## CCT6A, Chaperonin containing TCP1 subunit 6A, Equus caballus

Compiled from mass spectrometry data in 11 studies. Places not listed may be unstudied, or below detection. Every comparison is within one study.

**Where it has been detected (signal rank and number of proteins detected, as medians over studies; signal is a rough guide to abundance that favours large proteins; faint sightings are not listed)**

- right ventricle | no. 350 of 4600 (1 study)
- uterine fluid | no. 100 of 360 (1 study)
- dental pulp | no. 170 of 880 (1 study)
- yolk sac fluid | no. 160 of 660 (1 study)
- myofibroblasts | no. 500 of 3200 (1 study)
- endometrium | no. 510 of 2000 (1 study)
- right atrium | no. 710 of 3900 (2 studies, 320 to 1100)
- left ventricle | no. 740 of 3600 (2 studies, 360 to 1100)
- common digital extensor tendon | no. 790 of 3800 (1 study)
- superficial digital flexor tendon | no. 880 of 4600 (1 study)
- deep digital flexor tendon | no. 830 of 3900 (1 study)
- seminal plasma | no. 350 of 550 (1 study)
- synovial fluid | no. 390 of 670 (1 study)
- articular cartilage | no. 860 of 3000 (1 study)
- left atrium | no. 910 of 3100 (3 studies, 340 to 1100)